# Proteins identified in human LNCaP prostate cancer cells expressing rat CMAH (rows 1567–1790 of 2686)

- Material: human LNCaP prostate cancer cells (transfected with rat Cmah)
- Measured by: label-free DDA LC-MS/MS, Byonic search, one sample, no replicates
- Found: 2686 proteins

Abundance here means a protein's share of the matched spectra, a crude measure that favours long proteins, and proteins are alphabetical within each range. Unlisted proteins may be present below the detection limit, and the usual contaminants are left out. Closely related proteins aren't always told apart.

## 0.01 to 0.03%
- ABCB8
- ADH5
- ADK
- ADNP
- ADPGK
- AK1
- AMACR
- AQR
- ARFGAP1
- ARHGAP1
- ARHGEF11
- ARMC1
- ARMC10
- ATP6V1C1
- BAIAP2
- BAIAP2L1
- BAX
- BPNT1
- BTF3
- CANT1
- CAPZA2
- CARS1
- CHAMP1
- CISD1
- CISD3
- CLTA
- CMBL
- COG2
- COG3
- COPZ1
- CPNE1
- CPSF2
- CTNNBL1
- CUL2
- D2HGDH
- DAZAP1
- DBN1
- DDX47
- DIMT1
- DNAJC19
- DNAJC8
- DNASE2
- DNPH1
- DOCK7
- EIF5B
- EIF6
- EPM2AIP1
- ERGIC3
- FASTKD5
- FKBP3
- FKBP5
- FLII
- FOXRED1
- G3BP2
- GAK
- GNAI3
- GOLM1
- GSN
- GTPBP6
- GUK1
- HACL1
- HDAC2
- HDHD3
- HEBP1
- HMBS
- HMGB2
- HMGB3
- HMGCL
- HSD17B7
- INTS4
- IRF2BPL
- KIAA0319L
- KIAA2013
- KIF1B
- LAS1L
- LASP1
- LBR
- LIMA1
- LIN7C
- LRRFIP1
- LSM2
- LSM4
- LSM6
- LUC7L2
- MAN2B2
- MAPK1
- MARCKSL1
- MCCC1
- MCM4
- MIA2
- MICOS13
- MIPEP
- MPRIP
- MPST
- MRPL20
- MRPL24
- MRPL43
- MRPL53
- MRPL54
- MRPL9
- MRPS15
- MSI2
- MT-ND1
- MTARC2
- MTCH1
- MTOR
- MYO19
- NAGA
- NCBP1
- NCDN
- NDC1
- NDUFA2
- NDUFA4
- NDUFAF4
- NDUFS4
- NDUFS5
- NENF
- NHERF1
- NIFK
- NLRX1
- NOC2L
- NUDC
- NUFIP2
- OAS3
- OGA
- OS9
- PABPC4
- PARN
- PDCD5
- PDK1
- PDS5A
- PEX14
- PLD3
- POLR2C
- POLRMT
- PPCS
- PRAF2
- PRPF3
- PRRC1
- PSIP1
- PSMA3
- PSMD4
- PSMD5
- PTBP3
- PTGR3
- PTPMT1
- PTPN1
- PURB
- PYM1
- RAC1
- RCL1
- RDH14
- REEP5
- RETSAT
- RHOT1
- RNASET2
- RPL22L1
- RPL34
- RPP30
- RPRD2
- RPS21
- RPS6KA3
- RUSC2
- RUSF1
- SART1
- SEC11A
- SEC24B
- SH3GL1
- SHTN1
- SIGMAR1
- SLC25A15
- SMPDL3B
- SNRPF
- SNW1
- SNX6
- STX5
- STXBP3
- SUN1
- SUOX
- SURF4
- SURF6
- TAMM41
- TEX264
- TFG
- THOC6
- TIPRL
- TM9SF1
- TM9SF2
- TMCO1
- TMEM201
- TMOD3
- TMT1A
- TMX1
- TMX2
- TMX3
- TNKS1BP1
- TNPO2
- TPD52L2
- TRNT1
- TSPO
- TUBA4A
- TUBGCP2
- TYSND1
- UBA3
- UBQLN2
- UCHL5
- UGT2B17
- UTP18
- VARS2
- VKORC1L1
- VPS13A
- VPS26A
- VPS4A
- WBP11
- WDR12
- WDR5
- WDR75
- WIZ
- XPO7
- YIPF3
- ZC3H14
- ZDHHC13
- ZNF326
- ZNF638